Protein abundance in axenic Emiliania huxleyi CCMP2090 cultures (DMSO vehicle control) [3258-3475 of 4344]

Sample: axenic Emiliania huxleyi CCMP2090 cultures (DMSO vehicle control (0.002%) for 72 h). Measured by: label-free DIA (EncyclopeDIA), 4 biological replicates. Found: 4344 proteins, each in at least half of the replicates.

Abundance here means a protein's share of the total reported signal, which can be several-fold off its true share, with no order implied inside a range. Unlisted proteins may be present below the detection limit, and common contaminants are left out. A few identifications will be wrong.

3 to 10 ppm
CHS2 3-ketoacyl-CoA synthase
EHUX00137_LOCUS11517 Uncharacterized protein
EMIHUDRAFT_100321 FAD-binding domain-containing protein
EMIHUDRAFT_100688 Inositol polyphosphate phosphatase
EMIHUDRAFT_101317 Pumilio domain-containing protein NOP9
EMIHUDRAFT_103638 Uncharacterized protein
EMIHUDRAFT_105120 N-acetyltransferase domain-containing protein
EMIHUDRAFT_105178 ubiquitinyl hydrolase 1
EMIHUDRAFT_105406 Alpha-galactosidase
EMIHUDRAFT_106310 Uncharacterized protein
EMIHUDRAFT_107052 Carboxylyase
EMIHUDRAFT_107434 U-box domain-containing protein
EMIHUDRAFT_107734 Uncharacterized protein
EMIHUDRAFT_109264 PDZ domain-containing protein
EMIHUDRAFT_109312 Peptidase S49 domain-containing protein
EMIHUDRAFT_109621 Putative Aldo/keto reductase family member
EMIHUDRAFT_109922 Uncharacterized protein
EMIHUDRAFT_110237 Ribosomal protein L1
EMIHUDRAFT_110372 Carbamoyltransferase C-terminal domain-containing protein
EMIHUDRAFT_110479 Uncharacterized protein
EMIHUDRAFT_110727 non-specific serine/threonine protein kinase
EMIHUDRAFT_110927 Uncharacterized protein
EMIHUDRAFT_110986 Uncharacterized protein
EMIHUDRAFT_113631 AB hydrolase-1 domain-containing protein
EMIHUDRAFT_113959 Uncharacterized protein
EMIHUDRAFT_115035 BD-FAE-like domain-containing protein
EMIHUDRAFT_115117 Uncharacterized protein
EMIHUDRAFT_115873 Glutathione S-transferase
EMIHUDRAFT_117464 Major facilitator superfamily (MFS) profile domain-containing protein
EMIHUDRAFT_118705 RNA helicase
EMIHUDRAFT_119876 Protein kinase domain-containing protein
EMIHUDRAFT_120434 Cytidyltransferase-like domain-containing protein
EMIHUDRAFT_122142 Carboxypeptidase
EMIHUDRAFT_123216 Uncharacterized protein
EMIHUDRAFT_125051 Uncharacterized protein
EMIHUDRAFT_194501 Uncharacterized protein
EMIHUDRAFT_198405 Uncharacterized protein
EMIHUDRAFT_199159 Uncharacterized protein
EMIHUDRAFT_200155 Prefoldin subunit 1
EMIHUDRAFT_201086 Uncharacterized protein
EMIHUDRAFT_204278 Myb-like domain-containing protein
EMIHUDRAFT_205097 SnoaL-like domain-containing protein
EMIHUDRAFT_205732 Uncharacterized protein
EMIHUDRAFT_206419 Uncharacterized protein
EMIHUDRAFT_207159 Muniscin C-terminal domain-containing protein
EMIHUDRAFT_212805 Methyltransferase FkbM domain-containing protein
EMIHUDRAFT_213307 Tubby C-terminal domain-containing protein
EMIHUDRAFT_215379 Glutamate-rich WD repeat-containing protein 1
EMIHUDRAFT_219303 Uncharacterized protein
EMIHUDRAFT_219601 Uncharacterized protein
EMIHUDRAFT_220404 RRM domain-containing protein
EMIHUDRAFT_221043 Uncharacterized protein
EMIHUDRAFT_221901 Thiamine-binding protein domain-containing protein
EMIHUDRAFT_222758 Phytanoyl-CoA dioxygenase
EMIHUDRAFT_226459 DNA-directed RNA polymerases I and III subunit RPAC1
EMIHUDRAFT_227489 Uncharacterized protein
EMIHUDRAFT_227754 Adaptor protein ClpS core domain-containing protein
EMIHUDRAFT_231208 Uncharacterized protein
EMIHUDRAFT_232019 Alcohol dehydrogenase
EMIHUDRAFT_232589 Apple domain-containing protein
EMIHUDRAFT_234090 UBC core domain-containing protein
EMIHUDRAFT_235133 50S ribosomal protein L5
EMIHUDRAFT_236447 NAD(+) diphosphatase
EMIHUDRAFT_240879 ubiquitinyl hydrolase 1
EMIHUDRAFT_243421 Peptide-methionine (S)-S-oxide reductase
EMIHUDRAFT_244504 BRO1 domain-containing protein
EMIHUDRAFT_244533 Uncharacterized protein
EMIHUDRAFT_245914 RanBP2-type domain-containing protein
EMIHUDRAFT_248024 Ubiquitin-like domain-containing protein
EMIHUDRAFT_248043 Lysosomal Pro-X carboxypeptidase
EMIHUDRAFT_251694 BSD domain-containing protein
EMIHUDRAFT_252560 DNA-directed RNA polymerase RBP11-like dimerisation domain-containing protein
EMIHUDRAFT_253067 ABC transporter domain-containing protein
EMIHUDRAFT_253973 Uncharacterized protein
EMIHUDRAFT_254228 Uncharacterized protein
EMIHUDRAFT_311127 RNA helicase
EMIHUDRAFT_312754 RNA helicase
EMIHUDRAFT_313332 LAA1-like C-terminal TPR repeats domain-containing protein
EMIHUDRAFT_315428 Uncharacterized protein
EMIHUDRAFT_349715 histone acetyltransferase
EMIHUDRAFT_349862 Uncharacterized protein
EMIHUDRAFT_352515 Uncharacterized protein
EMIHUDRAFT_352701 Uncharacterized protein
EMIHUDRAFT_354688 PHD-type domain-containing protein
EMIHUDRAFT_356631 Uncharacterized protein
EMIHUDRAFT_357156 Uncharacterized protein
EMIHUDRAFT_358149 peptidylprolyl isomerase
EMIHUDRAFT_361255 Uncharacterized protein
EMIHUDRAFT_366962 Cob(I)alamin adenosyltransferase
EMIHUDRAFT_373184 Uncharacterized protein
EMIHUDRAFT_373712 Uncharacterized protein
EMIHUDRAFT_40909 DNA replication licensing factor MCM4
EMIHUDRAFT_416424 Tubulin alpha chain
EMIHUDRAFT_417371 Thioredoxin
EMIHUDRAFT_422653 Uncharacterized protein
EMIHUDRAFT_424080 AAA+ ATPase domain-containing protein
EMIHUDRAFT_427424 J domain-containing protein
EMIHUDRAFT_428064 ABC transporter
EMIHUDRAFT_428205 Serine-threonine kinase receptor-associated protein
EMIHUDRAFT_428787 ABC transporter domain-containing protein
EMIHUDRAFT_429077 ATP-binding cassette transporter
EMIHUDRAFT_429946 Uridine kinase
EMIHUDRAFT_431765 Uncharacterized protein
EMIHUDRAFT_431860 Uncharacterized protein
EMIHUDRAFT_432555 SDE2-like domain-containing protein
EMIHUDRAFT_432628 CRAL-TRIO domain-containing protein
EMIHUDRAFT_432806 NAD-dependent epimerase/dehydratase domain-containing protein
EMIHUDRAFT_433263 GTP-binding protein engB
EMIHUDRAFT_433628 Uncharacterized protein
EMIHUDRAFT_43493 GTPase ObgE
EMIHUDRAFT_435840 PUB domain-containing protein
EMIHUDRAFT_435900 Uncharacterized protein
EMIHUDRAFT_436148 Sucrose phosphatase-like domain-containing protein
EMIHUDRAFT_436571 CSD domain-containing protein
EMIHUDRAFT_436825 Uncharacterized protein
EMIHUDRAFT_436971 Uncharacterized protein
EMIHUDRAFT_437029 Splicing factor 3B subunit 4
EMIHUDRAFT_437127 Alpha-L-glutamate ligase-related protein ATP-grasp domain-containing protein
EMIHUDRAFT_437142 aldehyde dehydrogenase (NAD(+))
EMIHUDRAFT_437568 Uncharacterized protein
EMIHUDRAFT_438229 SPX domain-containing protein
EMIHUDRAFT_438359 Uncharacterized protein
EMIHUDRAFT_439421 THIF-type NAD/FAD binding fold domain-containing protein
EMIHUDRAFT_439600 WW domain-containing protein
EMIHUDRAFT_440368 Ubiquitin-like modifier-activating enzyme ATG7
EMIHUDRAFT_440718 S5 DRBM domain-containing protein
EMIHUDRAFT_440871 Uncharacterized protein
EMIHUDRAFT_440938 PAS domain-containing protein
EMIHUDRAFT_442994 Uncharacterized protein
EMIHUDRAFT_443039 PA domain-containing protein
EMIHUDRAFT_44317 pyridoxal kinase
EMIHUDRAFT_443298 Uncharacterized protein
EMIHUDRAFT_443389 Cytochrome b5 heme-binding domain-containing protein
EMIHUDRAFT_444743 Ribonuclease H2 subunit B
EMIHUDRAFT_445108 Protein kinase domain-containing protein
EMIHUDRAFT_445439 B12-binding domain-containing protein
EMIHUDRAFT_445491 Uncharacterized protein
EMIHUDRAFT_445627 mannose-1-phosphate guanylyltransferase
EMIHUDRAFT_445944 VWFA domain-containing protein
EMIHUDRAFT_446442 Large ribosomal subunit protein uL3m
EMIHUDRAFT_446871 RING-type domain-containing protein
EMIHUDRAFT_447381 Carrier domain-containing protein
EMIHUDRAFT_448114 Mitochondrial 4-aminobutyrate aminotransferase
EMIHUDRAFT_448353 Ribosomal RNA-processing protein 7 C-terminal domain-containing protein
EMIHUDRAFT_448508 Uncharacterized protein
EMIHUDRAFT_448523 Tyrosinase copper-binding domain-containing protein
EMIHUDRAFT_448634 RRM Nup35-type domain-containing protein
EMIHUDRAFT_448909 3-dehydroquinate synthase N-terminal domain-containing protein
EMIHUDRAFT_449116 Nucleotide exchange factor Fes1 domain-containing protein
EMIHUDRAFT_449946 AarF domain-containing protein
EMIHUDRAFT_449967 SAC3/GANP/THP3 conserved domain-containing protein
EMIHUDRAFT_450815 Uncharacterized protein
EMIHUDRAFT_451227 Uncharacterized protein
EMIHUDRAFT_451814 Uncharacterized protein
EMIHUDRAFT_451816 NAD(P)-binding domain-containing protein
EMIHUDRAFT_451985 Uncharacterized protein
EMIHUDRAFT_452523 Peptidase M14 domain-containing protein
EMIHUDRAFT_452635 2'-O-ribose RNA methyltransferase SPB1 homolog
EMIHUDRAFT_453455 ADP,ATP carrier protein
EMIHUDRAFT_453537 ABC1 atypical kinase-like domain-containing protein
EMIHUDRAFT_453721 NAD(+) synthase [glutamine-hydrolyzing]
EMIHUDRAFT_454112 Uncharacterized protein
EMIHUDRAFT_454555 Ubiquitin-like domain-containing protein
EMIHUDRAFT_457242 Dimethylglycine dehydrogenase
EMIHUDRAFT_45764 PDZ domain-containing protein
EMIHUDRAFT_457941 PH domain-containing protein
EMIHUDRAFT_458246 G domain-containing protein
EMIHUDRAFT_458290 peptidylprolyl isomerase
EMIHUDRAFT_458366 Protein kinase domain-containing protein
EMIHUDRAFT_459022 Uncharacterized protein
EMIHUDRAFT_459158 Uncharacterized protein
EMIHUDRAFT_459203 Uncharacterized protein
EMIHUDRAFT_460895 Uncharacterized protein
EMIHUDRAFT_460955 Uncharacterized protein
EMIHUDRAFT_461817 TLC domain-containing protein
EMIHUDRAFT_462692 C2 NT-type domain-containing protein
EMIHUDRAFT_462931 Uncharacterized protein
EMIHUDRAFT_463010 Peptidase family M48
EMIHUDRAFT_463196 Ubiquitin-like protease family profile domain-containing protein
EMIHUDRAFT_463291 Glucosidase 2 subunit beta
EMIHUDRAFT_463335 CRAL-TRIO domain-containing protein
EMIHUDRAFT_464892 GRIP domain-containing protein
EMIHUDRAFT_465574 Uncharacterized protein
EMIHUDRAFT_465602 Protease Do-like PDZ domain-containing protein
EMIHUDRAFT_465664 PX domain-containing protein
EMIHUDRAFT_465907 Uncharacterized protein
EMIHUDRAFT_466891 Peptidase S9 prolyl oligopeptidase catalytic domain-containing protein
EMIHUDRAFT_466896 Copper homeostasis protein cutC homolog
EMIHUDRAFT_466980 RNA helicase
EMIHUDRAFT_467261 Fatty acid desaturase domain-containing protein
EMIHUDRAFT_467819 Uncharacterized protein
EMIHUDRAFT_467960 Uncharacterized protein
EMIHUDRAFT_468687 DUF202 domain-containing protein
EMIHUDRAFT_468725 Plus3 domain-containing protein
EMIHUDRAFT_469643 Serine aminopeptidase S33 domain-containing protein
EMIHUDRAFT_469700 THUMP domain-containing protein
EMIHUDRAFT_471655 tRNA threonylcarbamoyladenosine biosynthesis protein TsaE
EMIHUDRAFT_47895 Uncharacterized protein
EMIHUDRAFT_48139 NADH:ubiquinone oxidoreductase intermediate-associated protein 30 domain-containing protein
EMIHUDRAFT_49264 Thioredoxin domain-containing protein
EMIHUDRAFT_51266 Sulfatase N-terminal domain-containing protein
EMIHUDRAFT_55864 Nudix hydrolase domain-containing protein
EMIHUDRAFT_58171 protein-tyrosine-phosphatase
EMIHUDRAFT_58777 Trafficking protein particle complex subunit 2-like protein
EMIHUDRAFT_61151 Lipoate-protein ligase A
EMIHUDRAFT_62931 Heat shock protein 70
EMIHUDRAFT_62942 Xrn1 N-terminal domain-containing protein
EMIHUDRAFT_73387 Carboxypeptidase
EMIHUDRAFT_76734 40S ribosomal protein S21
EMIHUDRAFT_96831 C3H1-type domain-containing protein
EMIHUDRAFT_98533 Mre11 DNA-binding domain-containing protein
EMIHUDRAFT_99170 Nudix hydrolase domain-containing protein
FADS1 Delta-12 fatty acid desaturase
G6PDH1 glucose-6-phosphate dehydrogenase (NADP(+))
POLAI PolI-like DNA polymerase
SLC4-2 HCO3 transporter
STX5-1 Syntaxin 5
VPS31A Vacuolar protein sorting protein 31A